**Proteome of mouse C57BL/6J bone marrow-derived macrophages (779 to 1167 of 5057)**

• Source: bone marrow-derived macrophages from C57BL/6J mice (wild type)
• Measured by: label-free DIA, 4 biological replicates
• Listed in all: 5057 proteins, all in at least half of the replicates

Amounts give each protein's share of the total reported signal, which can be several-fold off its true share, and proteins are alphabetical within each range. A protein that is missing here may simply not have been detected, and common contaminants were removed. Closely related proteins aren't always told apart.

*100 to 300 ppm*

| gene | protein |
| --- | --- |
| Adss1 | Adenylosuccinate synthetase isozyme 1 |
| Adss2 | Adenylosuccinate synthetase isozyme 2 |
| Alcam | CD166 antigen |
| Anp32a | Acidic leucine-rich nuclear phosphoprotein 32 family member A |
| Apex1 | DNA repair nuclease/redox regulator APEX1 |
| Arhgap1 | Rho GTPase-activating protein 1 |
| Arhgap17 | Rho GTPase-activating protein 17 |
| Arhgef1 | Rho guanine nucleotide exchange factor 1 |
| Arl6ip5 | PRA1 family protein 3 |
| Atp2a2 | Sarcoplasmic/endoplasmic reticulum calcium ATPase 2 |
| Atp6v1d | V-type proton ATPase subunit D |
| Banf1 | Barrier-to-autointegration factor |
| Bcat2 | Branched-chain-amino-acid aminotransferase, mitochondrial |
| Bin2 | Bridging integrator 2 |
| Cbfb | Core-binding factor subunit beta |
| Cd48 | CD48 antigen |
| Csk | Tyrosine-protein kinase CSK |
| Dazap1 | DAZ-associated protein 1 |
| Ddt | D-dopachrome decarboxylase |
| Dnaja2 | DnaJ homolog subfamily A member 2 |
| Dstn | Destrin |
| Dync1i2 | Cytoplasmic dynein 1 intermediate chain 2 |
| Eif4a3 | Eukaryotic initiation factor 4A-III |
| Emb | Embigin |
| Etf1 | Eukaryotic peptide chain release factor subunit 1 |
| Fkbp15 | FK506-binding protein 15 |
| Gfus | GDP-L-fucose synthase |
| Glb1 | Beta-galactosidase |
| Gspt1 | Eukaryotic peptide chain release factor GTP-binding subunit ERF3A |
| Hmga2 | High mobility group protein HMGI-C |
| Hmox2 | Heme oxygenase 2 |
| Hnrnpul2 | Heterogeneous nuclear ribonucleoprotein U-like protein 2 |
| Inpp5d | Phosphatidylinositol 3,4,5-trisphosphate 5-phosphatase 1 |
| Lbr | Delta(14)-sterol reductase LBR |
| Man2b2 | Epididymis-specific alpha-mannosidase |
| Manf | Mesencephalic astrocyte-derived neurotrophic factor |
| Mbnl3/Mbnl1 | Muscleblind-like protein 3 |
| Mpp1 | 55 kDa erythrocyte membrane protein |
| Msra | Mitochondrial peptide methionine sulfoxide reductase |
| Mtarc2 | Mitochondrial amidoxime reducing component 2 |
| Mybbp1a | Myb-binding protein 1A |
| Ncf2 | Neutrophil cytosol factor 2 |
| Ncstn | Nicastrin |
| Ngp | Neutrophilic granule protein |
| Pdcd5 | Programmed cell death protein 5 |
| Pdha1 | Pyruvate dehydrogenase E1 component subunit alpha, somatic form, mitochondrial |
| Pdlim5 | PDZ and LIM domain protein 5 |
| Pepd | Xaa-Pro dipeptidase |
| Plbd2 | Putative phospholipase B-like 2 |
| Ppp1r18 | Phostensin |
| Psmb10 | Proteasome subunit beta type-10 |
| Psmc6 | 26S proteasome regulatory subunit 10B |
| Psmd11 | 26S proteasome non-ATPase regulatory subunit 11 |
| Ptpn1 | Tyrosine-protein phosphatase non-receptor type 1 |
| Rbbp4/Rbbp7 | Histone-binding protein RBBP4 |
| Rtcb | RNA-splicing ligase RtcB homolog |
| Septin2 | Septin-2 |
| Slk | STE20-like serine/threonine-protein kinase |
| Snrpd1 | Small nuclear ribonucleoprotein Sm D1 |
| Sord | Sorbitol dehydrogenase |
| Sqor | Sulfide:quinone oxidoreductase, mitochondrial |
| Srrt | Serrate RNA effector molecule homolog |
| Ssb | Lupus La protein homolog |
| Ssbp1 | Single-stranded DNA-binding protein, mitochondrial |
| Ssr3 | Translocon-associated protein subunit gamma |
| Sub1 | Activated RNA polymerase II transcriptional coactivator p15 |
| Sumo1 | Small ubiquitin-related modifier 1 |
| Surf4 | Surfeit locus protein 4 |
| Tnpo1 | Transportin-1 |
| Tpp2 | Tripeptidyl-peptidase 2 |
| Tra2b | Transformer-2 protein homolog beta |
| Tubb6 | Tubulin beta-6 chain |
| Uba2 | SUMO-activating enzyme subunit 2 |
| Uggt1 | UDP-glucose:glycoprotein glucosyltransferase 1 |
| Wbp2 | WW domain-binding protein 2 |

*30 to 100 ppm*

| gene name | description |
| --- | --- |
| Aak1 | AP2-associated protein kinase 1 |
| Aars1 | Alanine--tRNA ligase, cytoplasmic |
| Abcf1 | ATP-binding cassette sub-family F member 1 |
| Acaa2 | 3-ketoacyl-CoA thiolase, mitochondrial |
| Acads | Short-chain specific acyl-CoA dehydrogenase, mitochondrial |
| Acin1 | Apoptotic chromatin condensation inducer in the nucleus |
| Acly | ATP-citrate synthase |
| Acot7 | Cytosolic acyl coenzyme A thioester hydrolase |
| Acp1 | Low molecular weight phosphotyrosine protein phosphatase |
| Acp2 | Lysosomal acid phosphatase |
| Aga | N(4)-(beta-N-acetylglucosaminyl)-L-asparaginase |
| Ahcy | Adenosylhomocysteinase |
| Ahcyl2/Ahcyl1 | Putative adenosylhomocysteinase 3 |
| Aifm1 | Apoptosis-inducing factor 1, mitochondrial |
| Aip | AH receptor-interacting protein |
| Akr1b8 | Aldose reductase-related protein 2 |
| Aldh3b1 | Aldehyde dehydrogenase family 3 member B1 |
| Aldoc | Fructose-bisphosphate aldolase C |
| Alyref | THO complex subunit 4 |
| Ap1b1/Ap2b1 | AP-1 complex subunit beta-1 |
| Ap2a2 | AP-2 complex subunit alpha-2 |
| Ap3b1 | AP-3 complex subunit beta-1 |
| Apobr | Apolipoprotein B receptor |
| Apool | MICOS complex subunit Mic27 |
| Arf4 | ADP-ribosylation factor 4 |
| Arhgap25 | Rho GTPase-activating protein 25 |
| Arhgap45 | Rho GTPase-activating protein 45 |
| Arhgef2 | Rho guanine nucleotide exchange factor 2 |
| Arpc5l | Actin-related protein 2/3 complex subunit 5-like protein |
| Arsb | Arylsulfatase B |
| Asl | Argininosuccinate lyase |
| Asns | Asparagine synthetase [glutamine-hydrolyzing] |
| Atp1b3 | Sodium/potassium-transporting ATPase subunit beta-3 |
| Atxn2l | Ataxin-2-like protein |
| Aup1 | Lipid droplet-regulating VLDL assembly factor AUP1 |
| Bax | Apoptosis regulator BAX |
| Bclaf1 | Bcl-2-associated transcription factor 1 |
| Bid | BH3-interacting domain death agonist |
| Bin1 | Myc box-dependent-interacting protein 1 |
| Blmh | Bleomycin hydrolase |
| Bola2 | BolA-like protein 2 |
| Btf3l4 | Transcription factor BTF3 homolog 4 |
| Bzw1 | eIF5-mimic protein 2 |
| Camk2d | Calcium/calmodulin-dependent protein kinase type II subunit delta |
| Cand1 | Cullin-associated NEDD8-dissociated protein 1 |
| Capn1 | Calpain-1 catalytic subunit |
| Capns1 | Calpain small subunit 1 |
| Cars1 | Cysteine--tRNA ligase, cytoplasmic |
| Casp3 | Caspase-3 |
| Cast | Calpastatin |
| Cbr1 | Carbonyl reductase [NADPH] 1 |
| Cbr3 | Carbonyl reductase [NADPH] 3 |
| Cd9 | CD9 antigen |
| Cdc37 | Hsp90 co-chaperone Cdc37 |
| Cept1 | Choline/ethanolaminephosphotransferase 1 |
| Chchd3 | MICOS complex subunit Mic19 |
| Chil3 | Chitinase-like protein 3 |
| Chmp2a | Charged multivesicular body protein 2a |
| Chmp5 | Charged multivesicular body protein 5 |
| Chtop | Chromatin target of PRMT1 protein |
| Ckap4 | Cytoskeleton-associated protein 4 |
| Clint1 | Clathrin interactor 1 |
| Cnpy3 | Protein canopy homolog 3 |
| Colgalt1 | Procollagen galactosyltransferase 1 |
| Comt | Catechol O-methyltransferase |
| Copb2 | Coatomer subunit beta' |
| Crkl | Crk-like protein |
| Cse1l | Exportin-2 |
| Ctsl | Procathepsin L |
| Cyc1 | Cytochrome c1, heme protein, mitochondrial |
| Cyfip1 | Cytoplasmic FMR1-interacting protein 1 |
| Dars1 | Aspartate--tRNA ligase, cytoplasmic |
| Dcxr | L-xylulose reductase |
| Ddi2 | Protein DDI1 homolog 2 |
| Ddx17 | Probable ATP-dependent RNA helicase DDX17 |
| Ddx21 | Nucleolar RNA helicase 2 |
| Ddx39b | Spliceosome RNA helicase Ddx39b |
| Decr1 | 2,4-dienoyl-CoA reductase [(3E)-enoyl-CoA-producing], mitochondrial |
| Dennd4c | DENN domain-containing protein 4C |
| Denr | Density-regulated protein |
| Dhcr7 | 7-dehydrocholesterol reductase |
| Dhx15 | ATP-dependent RNA helicase DHX15 |
| Diaph1 | Protein diaphanous homolog 1 |
| Dnajc3 | DnaJ homolog subfamily C member 3 |
| Dnajc8 | DnaJ homolog subfamily C member 8 |
| Dnm1/Dnm2/Dnm3 | Dynamin-1 |
| Dnm2 | Dynamin-2 |
| Dock2 | Dedicator of cytokinesis protein 2 |
| Dpp3 | Dipeptidyl peptidase 3 |
| Dynlrb1 | Dynein light chain roadblock-type 1 |
| Eci1 | Enoyl-CoA delta isomerase 1, mitochondrial |
| Ehd3/Ehd1 | EH domain-containing protein 3 |
| Eif2a | Eukaryotic translation initiation factor 2A |
| Eif3b | Eukaryotic translation initiation factor 3 subunit B |
| Eif3d | Eukaryotic translation initiation factor 3 subunit D |
| Eif3i | Eukaryotic translation initiation factor 3 subunit I |
| Eif3k | Eukaryotic translation initiation factor 3 subunit K |
| Eif3l | Eukaryotic translation initiation factor 3 subunit L |
| Eif5b | Eukaryotic translation initiation factor 5B |
| Elmo1 | Engulfment and cell motility protein 1 |
| Elob | Elongin-B |
| Emd | Emerin |
| Eprs1 | Bifunctional glutamate/proline--tRNA ligase |
| Fabp4 | Fatty acid-binding protein, adipocyte |
| FAM120A | Constitutive coactivator of PPAR-gamma-like protein 1 |
| Farsb | Phenylalanine--tRNA ligase beta subunit |
| Fasn | Fatty acid synthase |
| Fbl | rRNA 2'-O-methyltransferase fibrillarin |
| Fbll1 | RNA 2'-O-methyltransferase FBLL1 |
| Fcho2 | F-BAR domain only protein 2 |
| Fdps | Farnesyl pyrophosphate synthase |
| Fen1 | Flap endonuclease 1 |
| Fkbp3 | Peptidyl-prolyl cis-trans isomerase FKBP3 |
| Fkbp4 | Peptidyl-prolyl cis-trans isomerase FKBP4 |
| Fyb1 | FYN-binding protein 1 |
| G3bp2 | Ras GTPase-activating protein-binding protein 2 |
| Galk2 | N-acetylgalactosamine kinase |
| Galns | N-acetylgalactosamine-6-sulfatase |
| Gars1 | Glycine--tRNA ligase |
| Gclc | Glutamate--cysteine ligase catalytic subunit |
| Gfap/Krt8/Vim/… | Glial fibrillary acidic protein |
| Gla | Alpha-galactosidase A |
| Glg1 | Golgi apparatus protein 1 |
| Glrx | Glutaredoxin-1 |
| Gls | Glutaminase kidney isoform, mitochondrial |
| Gltp | Glycolipid transfer protein |
| Gnai3 | Guanine nucleotide-binding protein G(i) subunit alpha-3 |
| Gnas | Guanine nucleotide-binding protein G(s) subunit alpha isoforms short |
| Gnb2 | Guanine nucleotide-binding protein G(I)/G(S)/G(T) subunit beta-2 |
| Grn | Progranulin |
| Hars1 | Histidine--tRNA ligase, cytoplasmic |
| Hibadh | 3-hydroxyisobutyrate dehydrogenase, mitochondrial |
| Hint2 | Adenosine 5'-monophosphoramidase HINT2 |
| Hip1 | Huntingtin-interacting protein 1 |
| Hnrnph1 | Heterogeneous nuclear ribonucleoprotein H |
| Hpgds | Hematopoietic prostaglandin D synthase |
| Hsd17b11 | Estradiol 17-beta-dehydrogenase 11 |
| Iars1 | Isoleucine--tRNA ligase, cytoplasmic |
| Ifi204 | Interferon-activable protein 204 |
| Impdh2 | Inosine-5'-monophosphate dehydrogenase 2 |
| Isg15 | Ubiquitin-like protein ISG15 |
| Ist1 | IST1 homolog |
| Itga6 | Integrin alpha-6 |
| Ivd | Isovaleryl-CoA dehydrogenase, mitochondrial |
| Jpt2 | Jupiter microtubule associated homolog 2 |
| Kcnab2 | Voltage-gated potassium channel subunit beta-2 |
| Kif5b | Kinesin-1 heavy chain |
| Lamtor3 | Ragulator complex protein LAMTOR3 |
| Lap3 | Cytosol aminopeptidase |
| Lgals9 | Galectin-9 |
| Lin7c | Protein lin-7 homolog C |
| Litaf | Lipopolysaccharide-induced tumor necrosis factor-alpha factor homolog |
| Lman1 | Protein ERGIC-53 |
| Lman2 | Vesicular integral-membrane protein VIP36 |
| Lmnb2 | Lamin-B2 |
| Lpl | Lipoprotein lipase |
| Lrrc47 | Leucine-rich repeat-containing protein 47 |
| Lrrfip1 | Leucine-rich repeat flightless-interacting protein 1 |
| Lsm4 | U6 snRNA-associated Sm-like protein LSm4 |
| Lsm7 | U6 snRNA-associated Sm-like protein LSm7 |
| Lypla2 | Acyl-protein thioesterase 2 |
| Map1s | Microtubule-associated protein 1S |
| Map2k1 | Dual specificity mitogen-activated protein kinase kinase 1 |
| Mapre1 | Microtubule-associated protein RP/EB family member 1 |
| Mat2a | S-adenosylmethionine synthase isoform type-2 |
| Mical1 | [F-actin]-monooxygenase MICAL1 |
| Mlec | Malectin |
| Mmp12 | Macrophage metalloelastase |
| Mob1b/Mob1a | MOB kinase activator 1B |
| Mtch2 | Mitochondrial carrier homolog 2 |
| Mthfd1 | C-1-tetrahydrofolate synthase, cytoplasmic |
| Myo1e | Unconventional myosin-Ie |
| Myo1g | Unconventional myosin-Ig |
| Myo5a | Unconventional myosin-Va |
| Myof | Myoferlin |
| Nagk | N-acetyl-D-glucosamine kinase |
| Nap1l4 | Nucleosome assembly protein 1-like 4 |
| Napa | Alpha-soluble NSF attachment protein |
| Napsa | Napsin-A |
| Nasp | Nuclear autoantigenic sperm protein |
| Ncf4 | Neutrophil cytosol factor 4 |
| Nckap1l | Nck-associated protein 1-like |
| Ndufa7 | NADH dehydrogenase [ubiquinone] 1 alpha subcomplex subunit 7 |
| Ndufb11 | NADH dehydrogenase [ubiquinone] 1 beta subcomplex subunit 11, mitochondrial |
| Ndufc2 | NADH dehydrogenase [ubiquinone] 1 subunit C2 |
| Niban1 | Protein Niban 1 |
| Nmral1 | NmrA-like family domain-containing protein 1 |
| Nrp1 | Neuropilin-1 |
| Nt5c | 5'(3')-deoxyribonucleotidase, cytosolic type |
| Nucb2 | Nucleobindin-2 |
| Numa1 | Nuclear mitotic apparatus protein 1 |
| Ociad1 | OCIA domain-containing protein 1 |
| Ola1 | Obg-like ATPase 1 |
| Pacsin2 | Protein kinase C and casein kinase substrate in neurons protein 2 |
| Pafah1b2 | Platelet-activating factor acetylhydrolase IB subunit alpha2 |
| Paics | Bifunctional phosphoribosylaminoimidazole carboxylase/phosphoribosylaminoimidazole succinocarboxamide synthetase |
| Parp1 | Poly [ADP-ribose] polymerase 1 |
| Pcmt1 | Protein-L-isoaspartate(D-aspartate) O-methyltransferase |
| Pcnp | PEST proteolytic signal-containing nuclear protein |
| Pcyt1a | Choline-phosphate cytidylyltransferase A |
| Pdcd10 | Programmed cell death protein 10 |
| Pdcd6 | Programmed cell death protein 6 |
| Pea15 | Astrocytic phosphoprotein PEA-15 |
| Pfdn2 | Prefoldin subunit 2 |
| Pfkp | ATP-dependent 6-phosphofructokinase, platelet type |
| Pgm1 | Phosphoglucomutase-1 |
| Phgdh | D-3-phosphoglycerate dehydrogenase |
| Picalm | Phosphatidylinositol-binding clathrin assembly protein |
| Pik3ap1 | Phosphoinositide 3-kinase adapter protein 1 |
| Pkn1 | Serine/threonine-protein kinase N1 |
| Pla2g15 | Lysosomal phospholipase A and acyltransferase |
| Plcg2 | 1-phosphatidylinositol 4,5-bisphosphate phosphodiesterase gamma-2 |
| Ppp1cb | Serine/threonine-protein phosphatase PP1-beta catalytic subunit |
| Ppp3ca | Protein phosphatase 3 catalytic subunit alpha |
| Pqbp1 | Polyglutamine-binding protein 1 |
| Prep | Prolyl endopeptidase |
| Prkar1a | cAMP-dependent protein kinase type I-alpha regulatory subunit |
| Prpf8 | Pre-mRNA-processing-splicing factor 8 |
| Prrc2c | Protein PRRC2C |
| Psat1 | Phosphoserine aminotransferase |
| Psmb3 | Proteasome subunit beta type-3 |
| Psmb7 | Proteasome subunit beta type-7 |
| Psmb8 | Proteasome subunit beta type-8 |
| Psmc4 | 26S proteasome regulatory subunit 6B |
| Psmc5 | 26S proteasome regulatory subunit 8 |
| Psmd1 | 26S proteasome non-ATPase regulatory subunit 1 |
| Psmd13 | 26S proteasome non-ATPase regulatory subunit 13 |
| Psmd2 | 26S proteasome non-ATPase regulatory subunit 2 |
| Psmd3 | 26S proteasome non-ATPase regulatory subunit 3 |
| Psmd6 | 26S proteasome non-ATPase regulatory subunit 6 |
| Psmd9 | 26S proteasome non-ATPase regulatory subunit 9 |
| Ptbp2 | Polypyrimidine tract-binding protein 2 |
| Ptk2b | Protein-tyrosine kinase 2-beta |
| Qars1 | Glutamine--tRNA ligase |
| Qki | KH domain-containing RNA-binding protein QKI |
| Rab18 | Ras-related protein Rab-18 |
| Rab2a/Rab2b | Ras-related protein Rab-2A |
| Rab8a | Ras-related protein Rab-8A |
| Rad23a | UV excision repair protein RAD23 homolog A |
| Rars1 | Arginine--tRNA ligase, cytoplasmic |
| Rbm8a | RNA-binding protein 8A |
| Rbms3/Rbms1 | RNA-binding motif, single-stranded-interacting protein 3 |
| Rcc2 | Protein RCC2 |
| Rdh11 | Retinol dehydrogenase 11 |
| Renbp | N-acylglucosamine 2-epimerase |
| Rer1 | Protein RER1 |
| Rnf13 | E3 ubiquitin-protein ligase RNF13 |
| Rnpep | Aminopeptidase B |
| Rps6ka3 | Ribosomal protein S6 kinase alpha-3 |
| Rragb/Rraga | Ras-related GTP-binding protein B |
| RTRAF | RNA transcription, translation and transport factor protein |
| Ruvbl1 | RuvB-like 1 |
| Sacm1l | Phosphatidylinositol-3-phosphatase SAC1 |
| Samhd1 | Deoxynucleoside triphosphate triphosphohydrolase SAMHD1 |
| Sash3 | SAM and SH3 domain-containing protein 3 |
| Scamp2 | Secretory carrier-associated membrane protein 2 |
| Scarb2 | Lysosome membrane protein 2 |
| Sdf2l1 | Stromal cell-derived factor 2-like protein 1 |
| Sec11c | Signal peptidase complex catalytic subunit SEC11C |
| Sec22b | Vesicle-trafficking protein SEC22b |
| Septin9 | Septin-9 |
| Sf3b1 | Splicing factor 3B subunit 1 |
| Sf3b5 | Splicing factor 3B subunit 5 |
| Sf3b6 | Splicing factor 3B subunit 6 |
| Sgta | Small glutamine-rich tetratricopeptide repeat-containing protein alpha |
| Skap2 | Src kinase-associated phosphoprotein 2 |
| Slc7a8 | Large neutral amino acids transporter small subunit 2 |
| Smpdl3a | Cyclic GMP-AMP phosphodiesterase SMPDL3A |
| Snrnp70 | U1 small nuclear ribonucleoprotein 70 kDa |
| Snrpa | U1 small nuclear ribonucleoprotein A |
| Snrpa1 | U2 small nuclear ribonucleoprotein A' |
| Snu13 | NHP2-like protein 1 |
| Snx6 | Sorting nexin-6 |
| Snx9 | Sorting nexin-9 |
| Soat1 | Sterol O-acyltransferase 1 |
| Son | Protein SON |
| Sptan1 | Spectrin alpha chain, non-erythrocytic 1 |
| Sptbn1 | Spectrin beta chain, non-erythrocytic 1 |
| Sqstm1 | Sequestosome-1 |
| Srm | Spermidine synthase |
| Srsf4 | Serine/arginine-rich splicing factor 4 |
| Srsf9 | Serine/arginine-rich splicing factor 9 |
| Ssr1 | Translocon-associated protein subunit alpha |
| Stx12 | Syntaxin-12 |
| Stxbp2 | Syntaxin-binding protein 2 |
| Sucla2 | Succinate--CoA ligase [ADP-forming] subunit beta, mitochondrial |
| Suclg1 | Succinate--CoA ligase [ADP/GDP-forming] subunit alpha, mitochondrial |
| Supt16h | FACT complex subunit SPT16 |
| Sypl1 | Synaptophysin-like protein 1 |
| Tcea1 | Transcription elongation factor A protein 1 |
| Tex264 | Testis-expressed protein 264 homolog |
| Thrap3 | Thyroid hormone receptor-associated protein 3 |
| Timm50 | Mitochondrial import inner membrane translocase subunit TIM50 |
| Tmco1 | Calcium load-activated calcium channel |
| Tmem109 | Voltage-gated monoatomic cation channel TMEM109 |
| Tmem33 | Transmembrane protein 33 |
| Tnfaip8l2 | Tumor necrosis factor alpha-induced protein 8-like protein 2 |
| Twf2 | Twinfilin-2 |
| Txndc12 | Thioredoxin domain-containing protein 12 |
| Ubqln2 | Ubiquilin-2 |
| Ufc1 | Ubiquitin-fold modifier-conjugating enzyme 1 |
| Unc93b1 | Protein unc-93 homolog B1 |
| Uqcrb | Cytochrome b-c1 complex subunit 7 |
| Uso1 | General vesicular transport factor p115 |
| Usp14 | Ubiquitin carboxyl-terminal hydrolase 14 |
| Vac14 | Protein VAC14 homolog |
| Vars1 | Valine--tRNA ligase |
| Vasp | Vasodilator-stimulated phosphoprotein |
| Vav1 | Proto-oncogene vav |
| Vcl | Vinculin |
| Wars1 | Tryptophan--tRNA ligase, cytoplasmic |
| Xpo1 | Exportin-1 |
| Yars1 | Tyrosine--tRNA ligase, cytoplasmic |
| Ywhaq | 14-3-3 protein theta |